== yjdI – Uncharacterized protein YjdI in Escherichia coli [P0AF59] ==

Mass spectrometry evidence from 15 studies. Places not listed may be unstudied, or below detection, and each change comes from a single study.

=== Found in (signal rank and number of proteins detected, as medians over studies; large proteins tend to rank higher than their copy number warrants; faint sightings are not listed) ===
biofilm [no. 880 of 2400 (1 study)]
cultured cells [no. 1300 of 2200 (11 studies, middle half 1000 to 1400)]
cultured cells (Escherichia coli with Escherichia phage hildybeyeler) [no. 1500 of 2400 (1 study)]

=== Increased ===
fur ryhB double deletion vs wild type, aerobic growth, in uropathogenic Escherichia coli CFT073 cells grown in MOPS glucose minimal medium: 2.7× (n=3)

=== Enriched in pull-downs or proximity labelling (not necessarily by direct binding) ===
Resc4 pull-down vs column without bait, in soluble lysate of Escherichia coli on Ni-NTA columns: quantified only in Resc4 bait (n=2)